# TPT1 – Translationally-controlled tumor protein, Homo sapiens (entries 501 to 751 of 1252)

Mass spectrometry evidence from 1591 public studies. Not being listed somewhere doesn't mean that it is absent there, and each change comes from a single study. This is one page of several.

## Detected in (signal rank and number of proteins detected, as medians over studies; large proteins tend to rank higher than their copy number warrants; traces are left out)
• CD3+ T cells	#540 of 3100 (1 study)
• peripheral blood leukocytes	#620 of 4100 (1 study)
• midbrain organoids	#780 of 6300 (1 study)
• lung	#570 of 3400 (9 studies, middle half 430 to 710)
• MNT-1 cells	#750 of 5800 (2 studies, 360 to 1100)
• interventricular septum	#730 of 5400 (1 study)
• neural stem cells	#900 of 8400 (2 studies, 880 to 930)
• hippocampal graft (Homo sapiens with Mus musculus)	#860 of 7600 (1 study)
• OE33 cells	#670 of 4600 (2 studies, 150 to 1200)
• glioma stem cells	#830 of 7000 (3 studies, 160 to 1100)
• gingival crevicular fluid	#300 of 880 (1 study)
• brainstem organoids	#550 of 3000 (1 study)
• left ventricle	#710 of 5000 (5 studies, 520 to 1200)
• granulosa cells	#630 of 4000 (4 studies, 220 to 1600)
• 2102Ep cells	#560 of 3200 (1 study)
• white matter	#510 of 2600 (5 studies, 350 to 690)
• iPSC-derived cardiomyocytes	#680 of 4600 (8 studies, middle half 490 to 990)
• MUTZ-3 cells	#650 of 4200 (1 study)
• WI-38 cells	#510 of 2500 (1 study)
• iPSC-derived podocytes	#590 of 3400 (1 study)
• bone marrow mesenchymal stromal cells	#700 of 4800 (2 studies, 420 to 980)
• ovarian clear cell carcinoma cells	#790 of 6100 (1 study)
• saliva (microbial community with Homo sapiens)	#340 of 1100 (1 study)
• HEL cells	#760 of 5500 (1 study)
• JHOC-5 cells	#850 of 6900 (2 studies, 580 to 1100)
• anterior lens capsule	#760 of 5500 (1 study)
• cortical organoids	#710 of 4800 (5 studies, 260 to 1700)
• H441 cells	#900 of 7600 (3 studies, 790 to 1600)
• cardiac microtissue	#590 of 3300 (1 study)
• SF188 cells	#540 of 2800 (1 study)
• right ventricle myocardium	#530 of 2600 (1 study)
• PL45 cells	#520 of 2500 (1 study)
• LUHMES cells	#720 of 4700 (2 studies, 460 to 980)
• RT-112 cells	#530 of 2600 (2 studies, 57 to 1000)
• A549 cells (Homo sapiens with Human adenovirus C serotype 5)	#780 of 5600 (1 study)
• saliva	#300 of 820 (7 studies, 190 to 670)
• placenta	#420 of 1600 (3 studies, 370 to 500)
• KBM-7 cells	#910 of 7500 (1 study)
• fibroblasts (Homo sapiens with Human betaherpesvirus 5)	#870 of 6900 (1 study)
• buccal epithelial cells	#220 of 440 (1 study)
• kidney perfusate	#190 of 310 (1 study)
• iPSC-derived astrocytes (Homo sapiens with JC polyomavirus)	#920 of 7600 (1 study)
• hippocampus	#680 of 4100 (3 studies, 450 to 1600)
• seminal plasma	#300 of 780 (1 study)
• prostate	#540 of 2500 (4 studies, 150 to 1600)
• urinary bladder	#720 of 4600 (1 study)
• melanoma	#920 of 7300 (3 studies, 140 to 940)
• conventional CD4+ T cells	#590 of 3000 (1 study)
• memory T cells	#800 of 5500 (1 study)
• astrocytes (Homo sapiens with Human immunodeficiency virus 1 with Severe acute respiratory syndrome coronavirus 2)	#810 of 5600 (1 study)
• melanoma tumor	#570 of 2700 (1 study)
• SW48 cells	#640 of 3400 (1 study)
• GAMG cells	#930 of 7000 (2 studies, 710 to 1200)
• peripheral blood AML blasts	#830 of 5500 (1 study)
• HPDE cells	#560 of 2500 (1 study)
• CD34+ bone marrow cells	#720 of 4100 (1 study)
• A549-hACE2 cells (Homo sapiens with Severe acute respiratory syndrome coronavirus 2)	#920 of 6700 (1 study)
• placental villi (Homo sapiens with Zika virus)	#640 of 3200 (1 study)
• iPSC-derived astrocytes	#930 of 6800 (4 studies, 420 to 3100)
• induced neurons	#860 of 5900 (5 studies, 680 to 3300)
• QBI-293 cells	#950 of 7000 (1 study)
• Huh7 cells (Homo sapiens with Dengue virus)	#480 of 1800 (1 study)
• hCMEC/D3 cells	#840 of 5500 (2 studies, 350 to 1300)
• intestine	#530 of 2200 (1 study)
• platelets	#640 of 3100 (7 studies, 340 to 860)
• synovial membrane	#960 of 7000 (1 study)
• PSN1 cells	#1100 of 8900 (1 study)
• epidermis	#520 of 2100 (4 studies, 220 to 1700)
• lens	#340 of 880 (2 studies, 220 to 460)
• frontal cortex	#680 of 3500 (6 studies, 300 to 1600)
• metastatic pancreatic ductal adenocarcinoma tumor	#970 of 7000 (1 study)
• HFE cells	#470 of 1700 (1 study)
• NUGC cells	#550 of 2200 (1 study)
• PC-3 and PC-3M cells	#600 of 2600 (1 study)
• RH36 cells	#760 of 4300 (1 study)
• medulla-derived Silk-Ovarioids	#280 of 580 (1 study)
• induced hepatocytes	#890 of 5900 (1 study)
• 92-1 cells	#630 of 2900 (1 study)
• substantia nigra	#810 of 4800 (3 studies, 480 to 1100)
• pleura	#880 of 5500 (1 study)
• HCA2 fibroblasts	#520 of 2000 (1 study)
• A549-hACE2 cells	#970 of 6700 (1 study)
• thymus	#650 of 3100 (1 study)
• sensorimotor cortex	#670 of 3200 (1 study)
• skin	#670 of 3200 (12 studies, middle half 470 to 770)
• CHLA-266 cells	#620 of 2700 (1 study)
• SK-N-BE(2) cells (Homo sapiens with Human alphaherpesvirus 3)	#890 of 5600 (1 study)
• white blood cells	#550 of 2100 (2 studies, 290 to 800)
• blood serum	#430 of 1300 (1 study)
• skeletal muscle	#550 of 2100 (17 studies, middle half 380 to 710)
• PEO1 cells	#950 of 6300 (1 study)
• sonicate fluid	#520 of 1900 (2 studies, 330 to 710)
• middle temporal gyrus	#680 of 3200 (1 study)
• CD34+ hematopoietic stem/progenitor cells	#1000 of 7000 (1 study)
• RKO cells	#870 of 5200 (7 studies, 350 to 1800)
• monocytes	#650 of 2900 (4 studies, 260 to 880)
• thyroid gland	#760 of 4000 (3 studies, 470 to 1200)
• lymph node	#540 of 2000 (1 study)
• CFPAC-1 cells	#580 of 2300 (1 study)
• glioblastoma tumor	#680 of 3100 (1 study)
• HMC3 cells	#1100 of 8100 (2 studies, 950 to 1200)
• HepG2 cells	#960 of 6200 (19 studies, middle half 570 to 1200)
• bronchoalveolar lavage fluid	#540 of 1900 (4 studies, 370 to 3000)
• bone marrow stromal cells	#650 of 2800 (2 studies, 440 to 860)
• peripheral blood leukemia cells	#930 of 5600 (3 studies, 640 to 940)
• naive T cells	#910 of 5400 (1 study)
• CD4+ T cells	#890 of 5200 (4 studies, 770 to 3200)
• lung tumor	#850 of 4700 (5 studies, 480 to 940)
• placental villi	#700 of 3200 (1 study)
• jejunal enteroids	#1000 of 6700 (1 study)
• prostate cancer cells	#1100 of 8400 (2 studies, 500 to 1800)
• skeletal muscle interstitial fluid	#240 of 380 (1 study)
• skin-derived mast cells	#790 of 4100 (1 study)
• GSC456 glioblastoma stem cells	#1000 of 7000 (1 study)
• astrocytes	#780 of 4000 (3 studies, 780 to 1600)
• NCM460 cells	#460 of 1300 (1 study)
• MKN45 cells	#620 of 2400 (1 study)
• LNCaP-abl cells	#540 of 1900 (1 study)
• heart left ventricle	#700 of 3100 (5 studies, 590 to 890)
• Patu-T cells	#660 of 2800 (1 study)
• epithelial cells	#670 of 2900 (1 study)
• pancreas	#850 of 4500 (5 studies, 420 to 2400)
• 22Rv1 cells	#900 of 5100 (9 studies, middle half 730 to 1100)
• intestinal organoid monolayers (Homo sapiens with microbial community)	#1000 of 6300 (1 study)
• urothelial tumor cells	#780 of 3700 (1 study)
• temporal lobe	#780 of 3800 (1 study)
• enteroids	#1000 of 6300 (1 study)
• primary hepatocytes	#900 of 4900 (3 studies, 400 to 1600)
• liver metastasis	#1100 of 7000 (1 study)
• intestinal epithelial cell monolayers	#950 of 5500 (1 study)
• liver	#880 of 4700 (20 studies, middle half 660 to 1100)
• KCNR cells	#1200 of 8700 (1 study)
• sperm	#660 of 2600 (9 studies, middle half 610 to 1200)
• adipocytes	#800 of 3700 (2 studies, 230 to 1400)
• SU.86.86 cells	#1200 of 7900 (1 study)
• retinal pigment epithelium	#1100 of 7100 (1 study)
• mitral valve	#570 of 1900 (2 studies, 310 to 830)
• ascending colon	#630 of 2300 (1 study)
• iPS cells	#760 of 3400 (5 studies, 530 to 1100)
• lymph node perfusate	#510 of 1500 (1 study)
• iPSC-derived neural cells	#1200 of 8300 (1 study)
• cervix	#280 of 460 (1 study)
• embryoid bodies	#1100 of 7200 (1 study)
• breast	#870 of 4200 (4 studies, 610 to 1200)
• glioblastoma cells	#950 of 5000 (6 studies, 240 to 1300)
• brown adipocytes	#740 of 3100 (1 study)
• colon submucosa/wall	#740 of 3000 (1 study)
• parietal cortex	#820 of 3700 (1 study)
• ABC-1 cells	#780 of 3300 (1 study)
• leukocytes	#400 of 880 (1 study)
• sputum	#580 of 1800 (3 studies, 500 to 1000)
• BT12 cells	#660 of 2400 (1 study)
• endothelial cells	#910 of 4300 (1 study)
• iPSC-derived endothelial cells	#1100 of 6700 (1 study)
• Tig120 fibroblasts	#820 of 3500 (1 study)
• epiretinal membrane	#470 of 1200 (1 study)
• uterine fluid	#690 of 2400 (1 study)
• VL-17A cells	#1100 of 6100 (1 study)
• monocytes (Homo sapiens with Zika virus)	#750 of 2800 (1 study)
• OSU-CLL cells	#410 of 840 (1 study)
• colon	#930 of 4300 (8 studies, middle half 500 to 1300)
• jejunal enterocytes	#1100 of 6200 (1 study)
• motor cortex	#780 of 3000 (1 study)
• exocrine pancreas	#1100 of 5800 (2 studies, 920 to 1300)
• iPSC-derived neurons	#1200 of 6800 (6 studies, 440 to 1900)
• urothelial tumoroids	#880 of 3800 (1 study)
• dentate gyrus	#1000 of 4900 (1 study)
• testis	#1100 of 5700 (1 study)
• pancreatic stroma	#1000 of 5300 (1 study)
• AML blasts	#1100 of 5800 (2 studies, 840 to 1300)
• ES-2 cells	#1000 of 4800 (1 study)
• naive B cells	#830 of 3300 (2 studies, 530 to 1100)
• H292 cells	#590 of 1700 (1 study)
• ovarian carcinoma	#970 of 4400 (1 study)
• myotubes	#730 of 2500 (3 studies, 260 to 810)
• KURAMOCHI cells	#1000 of 5100 (1 study)
• iPSC-derived neuronal cells	#1300 of 7600 (1 study)
• follicular fluid	#460 of 980 (1 study)
• cerebellum	#900 of 3700 (5 studies, 790 to 1300)
• UPMD2 cells	#830 of 3200 (1 study)
• CD4+ CAR-T cells	#1100 of 5100 (1 study)
• skeletal muscle myotubes	#870 of 3400 (2 studies, 810 to 920)
• tear fluid and conjunctival cells	#490 of 1100 (1 study)
• intrahepatic cholangiocarcinoma cell lines	#780 of 2700 (1 study)
• liver microtissues	#550 of 1300 (1 study)
• distal colon	#600 of 1600 (1 study)
• bone marrow stromal stem cells	#920 of 3700 (1 study)
• TT cells	#1400 of 8100 (1 study)
• VM-Cub-1 cells	#750 of 2400 (1 study)
• 451Lu cells	#960 of 4000 (1 study)
• paraganglioma	#900 of 3500 (1 study)
• breast tumor	#930 of 3700 (8 studies, middle half 710 to 1700)
• dermal interstitial fluid	#550 of 1300 (1 study)
• liver spheroids	#930 of 3700 (2 studies, 810 to 1100)
• air-liquid interface bronchial epithelial cultures (Homo sapiens with Rhinovirus C)	#670 of 1900 (1 study)
• vertebral bone marrow	#430 of 760 (1 study)
• blood neutrophils	#960 of 3900 (8 studies, middle half 860 to 1000)
• lymphoblastoid cells	#930 of 3600 (2 studies, 820 to 1000)
• HCC38 cells	#480 of 960 (1 study)
• kidney tubulointerstitium	#1300 of 6800 (1 study)
• organotypic epidermis	#1300 of 6700 (1 study)
• UMRC-2 cells	#780 of 2400 (1 study)
• H460 cells	#1100 of 4800 (2 studies, 320 to 1900)
• thyroid	#720 of 2000 (2 studies, 640 to 800)
• mammary xenograft tumor (Homo sapiens with Mus musculus)	#1400 of 8100 (1 study)
• right atrial appendage	#1000 of 3900 (1 study)
• colon organoids	#1100 of 4800 (2 studies, 480 to 1800)
• Hep3B2.1-7 cells	#1300 of 6600 (1 study)
• intervertebral disc	#610 of 1400 (1 study)
• proximal colon	#660 of 1600 (1 study)
• WaGa cells (Homo sapiens with Merkel cell polyomavirus)	#1100 of 4200 (1 study)
• iPSC-derived dopaminergic neurons	#1600 of 8800 (1 study)
• CD8+ T cells	#820 of 2400 (4 studies, 190 to 930)
• pancreatic tumor epithelium	#960 of 3200 (1 study)
• medulloblastoma	#1500 of 7700 (2 studies, 1300 to 1700)
• osteoblasts	#1400 of 7100 (1 study)
• coronary artery	#510 of 880 (1 study)
• brainstem	#1100 of 4000 (1 study)
• neural retina	#490 of 810 (1 study)
• acute myeloid leukemia cells	#1100 of 4300 (1 study)
• kidney cortex	#1200 of 4600 (2 studies, 880 to 1500)
• TIG-3 cells	#1400 of 6700 (1 study)
• jejunal mucosa	#1400 of 6400 (1 study)
• amniotic fluid cells	#730 of 1800 (3 studies, 190 to 1100)
• dermis	#870 of 2500 (2 studies, 600 to 1100)
• LM2 cells	#1500 of 7400 (1 study)
• lung adenocarcinoma cells	#1500 of 7100 (2 studies, 1300 to 1600)
• iPSC-derived cortical neurons	#1300 of 5500 (2 studies, 610 to 2000)
• intervertebral disc (Homo sapiens with Mycobacterium tuberculosis)	#660 of 1400 (1 study)
• brain	#1200 of 4700 (5 studies, 680 to 1600)
• vertebra	#1300 of 5700 (1 study)
• UPMM3 cells	#1000 of 3200 (1 study)
• LS1034 cells	#1600 of 7900 (1 study)
• dermal microvascular endothelial cells	#1500 of 6700 (2 studies, 400 to 2500)
• NCI-H929 cells	#1600 of 8500 (1 study)
• UPMM2 cells	#980 of 3000 (1 study)
• pancreatic neuroendocrine neoplasm	#1500 of 7000 (1 study)
• pelvis	#1300 of 5400 (1 study)
• oral squamous cell carcinoma tissue	#750 of 1700 (1 study)
• appendix	#820 of 2000 (1 study)
• RERF-LC-KJ cells	#1000 of 3300 (1 study)
• occipital cortex	#1100 of 3800 (1 study)
• pancreatic islets	#1300 of 4700 (3 studies, 660 to 1400)
• nasal mucosa	#910 of 2400 (2 studies, 480 to 1300)
• differentiated SH-SY5Y cells	#680 of 1300 (1 study)
• red blood cells	#520 of 800 (2 studies, 520 to 530)
• brain microvascular endothelial cells	#1300 of 4900 (5 studies, 450 to 1500)
• CD8+ CAR-T cells	#1500 of 6400 (1 study)
• internal thoracic artery endothelial cells	#1000 of 3000 (1 study)
• medulloblastoma tumor	#1700 of 8300 (1 study)
• mural thrombus	#800 of 1700 (1 study)